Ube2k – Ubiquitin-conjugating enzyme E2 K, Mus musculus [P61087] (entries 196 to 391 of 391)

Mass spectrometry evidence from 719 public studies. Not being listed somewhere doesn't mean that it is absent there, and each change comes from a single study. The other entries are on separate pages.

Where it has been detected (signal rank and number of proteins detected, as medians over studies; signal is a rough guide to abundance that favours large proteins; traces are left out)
* lung  no. 1600 of 5700 (19 studies, middle half 1300 to 2100)
* brown adipose tissue  no. 1400 of 4500 (10 studies, middle half 1300 to 1900)
* activated CD4+ T cells  no. 1400 of 4600 (2 studies, 1100 to 1800)
* back skin  no. 1300 of 3600 (1 study)
* tail tendon  no. 1000 of 2300 (1 study)
* muscle satellite cells  no. 1100 of 2700 (1 study)
* spinal cord  no. 1200 of 3400 (4 studies, 840 to 2100)
* Y1 cells  no. 1300 of 3400 (1 study)
* bone marrow monocytes  no. 1400 of 4100 (1 study)
* B16 cells  no. 1600 of 5600 (1 study)
* naive CD8+ T cells  no. 1500 of 4700 (2 studies, 1400 to 1600)
* liver  no. 1600 of 5100 (76 studies, middle half 1200 to 1900)
* cerebral cortex  no. 1500 of 4800 (14 studies, middle half 1300 to 1800)
* IMG microglial cells  no. 1900 of 7700 (2 studies, 1400 to 2500)
* ileum  no. 1300 of 3600 (2 studies, 740 to 1900)
* spinal cord macrophages  no. 2000 of 8400 (1 study)
* striatum  no. 1600 of 5400 (8 studies, middle half 1300 to 2100)
* primary myoblasts  no. 1600 of 5000 (2 studies, 1100 to 2000)
* bone marrow  no. 1500 of 4400 (4 studies, 520 to 1700)
* prostate  no. 1200 of 3100 (2 studies, 1100 to 1400)
* prefrontal cortex  no. 1700 of 5600 (4 studies, 1000 to 2400)
* reprogrammed hepatocytes  no. 1400 of 3800 (1 study)
* muscle  no. 1300 of 3500 (2 studies, 1100 to 1500)
* gastric epithelial cells  no. 1500 of 4400 (1 study)
* small intestine epithelium  no. 1500 of 4200 (2 studies, 1300 to 1800)
* fibroblasts  no. 1900 of 6400 (2 studies, 1800 to 1900)
* neural retina  no. 1900 of 6200 (2 studies, 1500 to 2200)
* jejunum  no. 1700 of 5400 (3 studies, 1200 to 2700)
* immortalized bone marrow-derived macrophages  no. 1600 of 4400 (5 studies, 660 to 2400)
* splenic CD4+ T cells  no. 970 of 1700 (1 study)
* hepatocytes  no. 1500 of 3900 (5 studies, 440 to 4000)
* B cells  no. 2000 of 6800 (2 studies, 1400 to 2500)
* forepaw  no. 1400 of 3500 (1 study)
* kidney  no. 1700 of 5200 (23 studies, middle half 1200 to 1900)
* proximal colon  no. 1800 of 5900 (1 study)
* colon  no. 1400 of 3400 (11 studies, middle half 1100 to 1700)
* 3T3-L1 adipocytes  no. 1300 of 3000 (1 study)
* cortico-hippocampal neurons  no. 1500 of 3800 (1 study)
* retina  no. 1600 of 4500 (9 studies, middle half 1400 to 1700)
* femur  no. 1900 of 6200 (1 study)
* heart infarct border zone  no. 1300 of 2900 (1 study)
* suprachiasmatic nucleus  no. 930 of 1500 (1 study)
* thalamus  no. 2300 of 8800 (1 study)
* distal colon  no. 1900 of 6000 (1 study)
* forearm bone  no. 1900 of 6400 (1 study)
* kidney glomerulus  no. 2300 of 8800 (1 study)
* triceps brachii muscle  no. 1100 of 2000 (1 study)
* heart left ventricle  no. 1700 of 4600 (4 studies, 1200 to 3200)
* lymph node T cells  no. 2100 of 7000 (1 study)
* aorta  no. 1600 of 4400 (3 studies, 1300 to 3000)
* bone marrow-derived dendritic cells  no. 1300 of 2900 (2 studies, 1300 to 1400)
* cortical thymic epithelial cells  no. 1400 of 2900 (1 study)
* lymph node fibroblastic reticular cells  no. 1300 of 2800 (1 study)
* lung tumor-derived cells  no. 1100 of 1800 (1 study)
* hippocampal CA pyramidal cell layer  no. 1600 of 3800 (1 study)
* peritoneal exudate cells  no. 1800 of 4700 (1 study)
* osteoclasts  no. 1500 of 3400 (1 study)
* hippocampal neurons  no. 2200 of 7300 (2 studies, 820 to 3600)
* cortex  no. 1700 of 4200 (3 studies, 550 to 1700)
* lung neutrophils  no. 1600 of 4000 (2 studies, 1100 to 2100)
* colon (Mus musculus with Citrobacter rodentium)  no. 1800 of 4700 (1 study)
* tenocytes  no. 2100 of 6200 (1 study)
* pelvis  no. 2100 of 6100 (1 study)
* cerebrospinal fluid  no. 1400 of 2800 (1 study)
* medial prefrontal cortex  no. 1300 of 2400 (1 study)
* nucleus pulposus  no. 1800 of 4300 (1 study)
* aortic arch  no. 1100 of 1700 (1 study)
* colon crypt stem cells  no. 1100 of 1600 (1 study)
* naive CD4+ T cells  no. 1700 of 3500 (4 studies, 770 to 2800)
* diaphragm  no. 2200 of 6100 (1 study)
* blood basophils  no. 1700 of 3700 (1 study)
* kidney abscess (Mus musculus with Staphylococcus aureus)  no. 1300 of 2100 (1 study)
* dentate gyrus granule cell layer  no. 1800 of 3700 (1 study)
* bone marrow-derived dendritic cells (Mus musculus with Murine coronavirus)  no. 1500 of 2600 (1 study)
* dorsal root ganglion  no. 2600 of 7900 (3 studies, 2100 to 2700)
* frontal cortex  no. 1900 of 4200 (3 studies, 710 to 2000)
* right atrium  no. 2200 of 5500 (2 studies, 2100 to 2300)
* kidney (Mus musculus with Mouse kidney parvovirus)  no. 1400 of 2100 (1 study)
* dentate gyrus  no. 2100 of 4700 (1 study)
* cardiomyocytes  no. 2300 of 5800 (2 studies, 1000 to 3600)
* left atrium  no. 2200 of 5300 (2 studies, 2200 to 2300)
* colon epithelial cells  no. 2100 of 4700 (5 studies, 620 to 3200)
* calvaria  no. 2100 of 4600 (1 study)
* cultured hippocampal neurons  no. 2100 of 4400 (1 study)
* cecum  no. 2100 of 4200 (1 study)
* glomerulus  no. 2500 of 6100 (3 studies, 1400 to 3600)
* lineage-negative bone marrow cells  no. 2000 of 4000 (1 study)
* sperm  no. 2200 of 4600 (2 studies, 1700 to 2700)
* peritoneal mast cells  no. 2200 of 4700 (1 study)
* forebrain excitatory neurons  no. 2300 of 4700 (1 study)
* circle of Willis  no. 2100 of 4000 (1 study)
* forebrain  no. 3000 of 7600 (1 study)
* cortical GFP-negative cells  no. 2200 of 3900 (2 studies, 1900 to 2500)
* thoracic aorta  no. 3100 of 7900 (1 study)
* mixed forebrain culture  no. 2000 of 3300 (1 study)
* brain endothelial cells  no. 2600 of 5500 (3 studies, 2600 to 2700)
* submandibular gland  no. 2200 of 3900 (1 study)
* MIN6 cells  no. 2800 of 5600 (2 studies, 1700 to 3900)
* alveolar type 2 cells  no. 2300 of 3700 (1 study)
* sublingual gland  no. 2400 of 3900 (1 study)
* liver sinusoidal endothelial cells  no. 3300 of 6500 (1 study)
* colon epithelium (Mus musculus with Citrobacter rodentium)  no. 3500 of 6300 (1 study)
* blood myeloid cells  no. 3600 of 6000 (1 study)

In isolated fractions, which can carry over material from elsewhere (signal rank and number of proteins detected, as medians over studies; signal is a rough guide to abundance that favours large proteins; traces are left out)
* E0771 LM2 cells, plasma membrane  no. 260 of 3300 (1 study)
* stem cells, chromatin  no. 320 of 4300 (1 study)
* gonadal white adipocytes, culture medium  no. 440 of 6900 (1 study)
* cortical cultures, culture medium (Mus musculus with Human alphaherpesvirus 1)  no. 320 of 2600 (1 study)
* bone marrow neutrophils, neutrophil extracellular traps (Mus musculus with SFTS virus)  no. 430 of 4200 (1 study)
* cortical cultures, culture medium  no. 350 of 2500 (1 study)
* small intestinal epithelial cells, cytosol  no. 580 of 4900 (1 study)
* embryonic fibroblasts, cytoplasm  no. 370 of 2000 (1 study)
* embryonic stem cells, cytosol  no. 480 of 3300 (1 study)
* embryonic fibroblasts, culture medium  no. 400 of 2300 (2 studies, 240 to 570)
* hippocampus, cytosol  no. 760 of 7800 (1 study)
* bone marrow neutrophils, neutrophil extracellular traps  no. 600 of 4600 (1 study)
* mesothelial cells, cytosol  no. 570 of 4200 (1 study)
* embryonic stem cells, nucleus  no. 580 of 4200 (1 study)
* MIN6 cells, culture medium  no. 310 of 1100 (1 study)
* cancer-associated fibroblasts, culture medium  no. 580 of 3400 (1 study)
* cerebral cortex, cytosol  no. 920 of 8200 (1 study)
* bone marrow, cytoplasm  no. 880 of 7300 (1 study)
* MH-S cells, extracellular vesicles  no. 720 of 4300 (1 study)
* gastrocnemius muscle, soluble fraction  no. 860 of 4300 (1 study)
* pancreatic cancer cells, culture medium  no. 710 of 2800 (1 study)
* T-cell blasts, exosomes  no. 800 of 3500 (1 study)
* cortical neuron neurites, neurites  no. 930 of 4500 (1 study)
* C2C12 cells, cytoplasm  no. 1200 of 6900 (1 study)
* brain microvessels, microvascular fragments  no. 1400 of 9100 (1 study)
* liver, cytoplasm  no. 1200 of 6600 (1 study)
* primary myoblasts, cytoplasm  no. 990 of 3800 (1 study)
* cortical neuron soma, soma  no. 1200 of 5800 (1 study)
* frontal cortex, synaptosomes  no. 880 of 3000 (1 study)
* hepatic stellate cells, cytosol  no. 900 of 3100 (1 study)
* bone marrow, membranes  no. 1500 of 8900 (1 study)
* T-cell blasts, T-cell immunological synaptosomes  no. 930 of 3300 (1 study)
* embryonic stem cells, chromatin  no. 1700 of 7900 (1 study)
* hippocampus, synaptosomes  no. 1700 of 6600 (2 studies, 1200 to 2100)
* cerebral cortex, synaptosomes  no. 2000 of 8100 (1 study)
* kidney, nuclear extract  no. 1900 of 7200 (1 study)
* cerebral cortex, synaptoneurosomes  no. 2100 of 8600 (1 study)

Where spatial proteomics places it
* cytosol  E14TG2a cells, RAW264.7 cells
* cytoplasm  liver

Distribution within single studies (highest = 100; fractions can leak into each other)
* 4-cell embryo 100, 8-cell embryo 100, 2-cell embryo 94, metaphase II oocytes 85, down to blastocyst 37
* thymus 100, spleen 44, lung 24
* 4-cell embryo 100, late 2-cell embryo 92, MII oocytes 87, morula 82, down to blastocyst 33
* skeletal muscle 100, bone marrow 96, gonadal adipose tissue 75, spleen 73, down to small intestine 35
* sciatic nerve 100, paw skin 71, dorsal spinal cord 38, dorsal root ganglion 30
* fractions of neural stem cells: cytosol 100, whole 54, nucleus 7

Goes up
* LPS + IL-4 stimulation vs naive [primary B cells from mouse lymph nodes, activated in culture]: 1.7-fold (n=3)
* activated vs naive [primary B cells from mouse lymph nodes]: 2-fold (n=3)
* LPS and IL-4 (24 h) vs naive [CD19+ B cells sorted from lymph nodes of adult C57BL/6 mice]: 1.7-fold (n=3)
* anti-CD40 (40 h) vs naive [B cells purified from lymph nodes of adult C57BL/6 mice]: 1.9-fold (n=3)
* anti-CD40 + IL-4 (40 h) vs naive [B cells purified from lymph nodes of adult C57BL/6 mice]: 1.9-fold (n=3)
* anti-IgM (40 h) vs naive [B cells purified from lymph nodes of adult C57BL/6 mice]: 2.4-fold (n=3)
* anti-IgM + anti-CD40 (40 h) vs naive [B cells purified from lymph nodes of adult C57BL/6 mice]: 2.4-fold (n=3); this study has 2 more such comparisons
* FOXO inhibitor vs none, both under mTOR inhibitor for 5 days [single pre-implantation mouse embryos]: 1.6-fold (n=4)
* epithelial Dhps deletion vs floxed control, both infected with Citrobacter rodentium [isolated colonic epithelial cells of mice]: 1.9-fold (n=3)
* 48 h of epiblast-like cell induction vs untreated [mouse embryonic stem cells (E14TG2a) differentiated towards epiblast-like cells]: 2.4-fold (n=4)
* 72 h of epiblast-like cell induction vs untreated [mouse embryonic stem cells (E14TG2a) differentiated towards epiblast-like cells]: 2.2-fold (n=4)
* epiblast-like cells (48 h differentiation) vs naive embryonic stem cells, both wild type [epiblast-like cells differentiated for 48 h from mouse J1 embryonic stem cells vs naive mouse J1 embryonic stem cells cultured in 2i/LIF]: 1.7-fold (n=3)
* Bothrops jararaca venom (3 h) vs saline [lung of mice]: 1.5-fold (n=6)
* IL-4 and IL-33 vs untreated [cultured primary mouse mast cells]: 1.7-fold (n=4)
* IgE, IL-4 and IL-33 vs untreated [cultured primary mouse mast cells]: 1.8-fold (n=4)
* valinomycin vs vehicle [mouse NIH-3T3 fibroblasts]: 1.7-fold (n=3)
* postnatal day 5 vs day 2 [oocytes isolated from mouse ovaries]: 2.2-fold (n=6)
* postnatal day 10 vs day 5 [oocytes isolated from mouse ovaries]: 1.6-fold (n=6)
* postnatal day 15 vs day 10 [oocytes isolated from mouse ovaries]: 1.9-fold (n=6)
* activated (CD11a-positive) vs control (CD11a-negative) CD4+ T cells, in wild-type mice [flow-sorted splenic CD4+ T cells from Plasmodium chabaudi-infected mice at day 6 of infection]: 1.6-fold (n=3)
* activated (CD11a-positive) vs control (CD11a-negative) CD4+ T cells, in P2rx7 knockout mice [flow-sorted splenic CD4+ T cells from Plasmodium chabaudi-infected mice at day 6 of infection]: 1.6-fold (n=3)

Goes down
* trametinib plus nintedanib (7 days) vs untreated [secreted proteins in concentrated culture supernatant of mouse 9091 pancreatic cancer cells]: 1.5-fold (n=3)
* blastocyst vs full-grown oocyte [blastocysts from C57BL/6J female x PWK/PhJ male mice, cultured in vitro from 8-cell embryos vs full-grown oocytes of C57BL/6J female mice]: 3.2-fold (n=2)
* mTOR inhibitor (5 days) vs normal E4.5 [single pre-implantation mouse embryos]: 1.9-fold (n=4)
* 4 weeks vs 1 week of age [brain of C57BL/6J mice]: 1.5-fold (n=9)
* CD3/CD28 activation for 48 h vs non-stimulated, empty vector [primary CD4+ T cells from mice transduced with an empty vector]: 1.7-fold (n=4)
* wild-type C. rodentium-attached cells (6 dpi) vs uninfected [EpCAM+ colonic epithelial cells sorted from distal colon of C57BL/6 mice]: 1.3-fold (n=3)
* CRM12 C. rodentium-attached cells (6 dpi) vs uninfected [EpCAM+ colonic epithelial cells sorted from distal colon of C57BL/6 mice]: 1.3-fold (n=3)
* CYLD-deficient vs wild-type, day 3 of reprogramming [mouse embryonic fibroblasts and early iPSC colonies during reprogramming with Yamanaka factors]: 2.5-fold (n=3)
* CYLD-deficient vs wild-type, day 4 of reprogramming [mouse embryonic fibroblasts and early iPSC colonies during reprogramming with Yamanaka factors]: 3-fold (n=3)
* AAV wild-type Rbm20 vs PBS, in wild-type mice [hearts of mice]: 1.3-fold (n=4)
* osmotic stress (sucrose 450 mosm/L, 24 h) vs control medium, both mock transfected [mouse embryonic fibroblast (MEF) cells]: 1.6-fold (n=5)
* 4F mini-oocytes (day 21) vs in vivo fully grown oocytes [oocyte-like cells (mini-oocytes) induced in culture from mouse embryonic stem cells vs fully grown oocytes collected from ovaries of mice]: 2.5-fold (n=3)
* 8F mini-oocytes (day 21) vs in vivo fully grown oocytes [oocyte-like cells (mini-oocytes) induced in culture from mouse embryonic stem cells vs fully grown oocytes collected from ovaries of mice]: 2.3-fold (n=3)

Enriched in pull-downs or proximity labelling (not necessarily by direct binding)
* hydroxylamine-treated vs no-hydroxylamine control, untreated cells [acyl-biotin exchange pull-downs from immortalized mouse bone marrow-derived macrophages]: 6-fold (n=3)
* hydroxylamine-treated vs no-hydroxylamine control, LPS-stimulated cells [acyl-biotin exchange pull-downs from immortalized mouse bone marrow-derived macrophages]: 6.2-fold (n=3)

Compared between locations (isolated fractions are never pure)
* MoVes vs large EVs [extracellular vesicles from mouse 4T1 breast cancer cells]: 1.6-fold lower (n=3)
* brain capillary fraction vs whole brain lysate [Mus musculus]: 5.5-fold lower (n=4)
* isolated brain endothelial cells vs full brain tissue [Mus musculus]: 1.8-fold lower (n=4)
* GFP-positive interneurons vs GFP-negative cells, both sham [Mus musculus]: 2.9-fold higher (n=6)
* nuclear extract vs cytosolic fraction [fractions of E14 mouse embryonic stem cells]: 4.4-fold lower (n=2)
* kidney vs brain [Mus musculus]: 2.2-fold lower (n=2)
* kidney vs liver, ZT4 [Mus musculus nuclear extract]: 3.3-fold higher (n=3)
* lung vs kidney [Mus musculus]: quantified only in lung (n=3)
* nucleus vs whole cell input [mouse neural stem cells]: 7.5-fold lower (n=4)
* nucleus vs cytosol [mouse neural stem cells]: 14-fold lower (n=4)
* exosomes vs parental cell lysate [Mus musculus T-cell blasts]: 1.5-fold higher (n=3)
* thymus vs spleen [Mus musculus]: 2-fold higher (n=3)